# Lipids of the outer cell layer of HCT 116 spheroids compared with 2D monolayer culture, positive ion mode

Human HCT 116 colon carcinoma cells were grown either as flat monolayers or as multicellular spheroids for 14 days. Serial trypsinization strips spheroids from the outside in, so the first cells released come from the outer, proliferative rim, where oxygen and nutrients are most available. Those outer-rim cells are compared here with monolayer cells, using positive-mode reversed-phase LC-MS lipidomics.

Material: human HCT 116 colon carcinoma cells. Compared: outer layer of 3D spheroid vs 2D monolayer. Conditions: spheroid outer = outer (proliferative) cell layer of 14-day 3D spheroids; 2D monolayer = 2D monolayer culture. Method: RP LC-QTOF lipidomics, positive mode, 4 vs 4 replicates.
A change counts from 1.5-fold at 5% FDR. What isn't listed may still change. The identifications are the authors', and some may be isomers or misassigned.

Of 225 compounds tested, 137 were higher and 20 lower in “spheroid outer” than in “2D monolayer”.

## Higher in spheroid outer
CAR 22:0 [60-fold]
SM 36:0;O2 [30-fold]
TG 58:7 [23-fold]
TG 54:7 [17-fold]
TG 56:7 [17-fold]
TG 56:6 [17-fold]
CAR 24:1 [16-fold]
TG 58:6 [16-fold]
TG 60:8 [16-fold]
CAR 24:0 [15-fold]
TG 54:6 [15-fold]
TG 50:5 [15-fold]
TG 56:5 [14-fold]
TG 52:5 [12-fold]
CAR 20:1 [11-fold]
TG 42:1 [10-fold]
TG 46:3 [9.3-fold]
TG 57:3 [9-fold]
TG 55:2 [8.7-fold]
TG 56:4 [8.1-fold]
CAR 18:0 [7.6-fold]
TG 48:3 [7.2-fold]
TG 44:1 [7.1-fold]
TG 60:3 [7-fold]
TG 46:2 [7-fold]
TG 62:3 [6.9-fold]
LPC 28:0 [6.8-fold]
TG 58:4 [6.7-fold]
SM 42:0;2O [6.6-fold]
TG 52:4 [6.6-fold]
TG 58:3 [6.3-fold]
TG 64:3 [6.3-fold]
NAE 21:1 [5.9-fold]
TG 56:1 [5.8-fold]
TG 54:4 [5.7-fold]
SM 40:0;2O [5.6-fold]
TG 54:1 [5.6-fold]
TG 58:2 [5.5-fold]
NAE 19:0 [5.5-fold]
TG 56:2 [5.4-fold]
HexCer 40:0;O2 [5.1-fold]
TG 50:3 [5-fold]
PC 40:8 [4.9-fold]
TG 62:1 [4.9-fold]
TG 58:1 [4.8-fold]
LPC 28:1 [4.8-fold]
TG 66:2 [4.8-fold]
TG 60:0 [4.8-fold]
TG 54:2 [4.7-fold]
TG 62:2 [4.6-fold]
TG 42:0 [4.5-fold]
TG 48:2 [4.4-fold]
TG 53:1 [4.3-fold]
TG 59:2 [4.3-fold]
Cer 40:1;O2 [4.2-fold]
TG 64:2 [4.2-fold]
TG 64:1 [4.1-fold]
TG 60:1 [4-fold]
TG 57:2 [4-fold]
TG 52:3 [3.9-fold]
TG 52:0 [3.9-fold]
TG 46:1 [3.9-fold]
TG 53:3 [3.9-fold]
TG 56:0 [3.8-fold]
TG 58:0 [3.8-fold]
TG 52:1 [3.7-fold]
TG 61:2 [3.6-fold]
TG 54:3 [3.6-fold]
TG 51:3 [3.5-fold]
CAR 18:1 [3.5-fold]
DG 51:8 [3.5-fold]
CAR 16:0 [3.4-fold]
TG 53:2 [3.4-fold]
TG 59:1 [3.3-fold]
TG 54:5 [3.2-fold]
TG 44:0 [3.1-fold]
DG 49:7 [3.1-fold]
SM 38:1;O2 [3-fold]
PC O-36:5 [3-fold]
TG 51:2 [3-fold]
TG 50:2 [2.9-fold]
TG 51:1 [2.8-fold]
TG 49:2 [2.7-fold]
PC 40:6 [2.7-fold]
TG 52:2 [2.7-fold]
TG 47:2 [2.7-fold]
PC 40:4 [2.6-fold]
SM 36:1;O2 [2.6-fold]
HexCer 42:0;O3 [2.5-fold]
PS 38:4 [2.5-fold]
PC 40:7 [2.5-fold]
HexCer 42:1;O2 [2.5-fold]
HexCer 42:1;O3 [2.5-fold]
PE O-32:1 [2.4-fold]
Cer 42:1;O2 [2.4-fold]
TG 48:1 [2.4-fold]
SM 32:0;O2 [2.3-fold]
Cer 42:1;O3 [2.2-fold]
DG 46:10 [2.2-fold]
PE 38:1 [2.2-fold]
TG 46:0 [2.1-fold]
SM 42:1;2O [2.1-fold]
SM 44:1;O2 [2.1-fold]
PE 34:0 [2.1-fold]
TG 49:1 [2.1-fold]
SM 40:1;2O [2.1-fold]
PS 42:1 [2-fold]
SM 44:2;2O [2-fold]
TG 47:1 [1.9-fold]
PE P-34:0 [1.9-fold]
TG 50:1 [1.9-fold]
SM 32:2;O2 [1.9-fold]
PS 40:1 [1.8-fold]
PE O-38:5 [1.8-fold]
PE 42:1 [1.7-fold]
PC 38:5 [1.7-fold]
PC 36:0 [1.7-fold]
PC O-38:7 [1.7-fold]
TG 49:0 [1.6-fold]
PS 38:1 [1.6-fold]
PE P-36:5 [1.6-fold]
PC 33:0 [1.6-fold]
PE 38:4 [1.6-fold]
SM 41:1;2O [1.6-fold]
PC 44:1 [1.6-fold]
PE O-38:7 [1.6-fold]
PE 30:1 [1.6-fold]
SM 40:2;O2 [1.6-fold]
DG 36:0 [1.6-fold]
TG 48:0 [1.6-fold]
SM 35:1;O2 [1.5-fold]
DG 30:6 [1.5-fold]
PE P-36:3 [1.5-fold]
Cer 42:2;O2 [1.5-fold]
PE O-38:2 [1.5-fold]
PC 42:1 [1.5-fold]
SM 42:2;O2 [1.5-fold]

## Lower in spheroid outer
PC O-34:0 [5.1-fold]
PS 34:2 [3.9-fold]
PC O-32:0 [3.7-fold]
PC O-34:1 [2.9-fold]
PC O-36:0 [2.5-fold]
PC O-31:0 [2.5-fold]
PE O-39:4 [2.2-fold]
PC O-38:1 [2.2-fold]
PC O-36:1 [2.1-fold]
PE O-37:4 [2.1-fold]
PC O-36:4 [2.1-fold]
PC O-38:5 [2-fold]
PC O-30:0 [2-fold]
PC O-38:4 [1.9-fold]
PC O-32:1 [1.9-fold]
PS 34:1 [1.7-fold]
PS 36:2 [1.7-fold]
LPC 18:1 [1.7-fold]
SM 33:1;O2 [1.6-fold]
PC O-36:2 [1.5-fold]

Triacylglycerols carrying many double bonds (for example TG 54:6 to TG 60:8) and long-chain acylcarnitines such as CAR 22:0 and CAR 24:0 rise strongly in spheroid rim cells, consistent with lipid-droplet storage. Ether-linked phosphatidylcholines (PC O- species) and some phosphatidylserines are lower. The largest folds fall on species that are scarce in monolayer cells, so their exact size is less certain than the direction.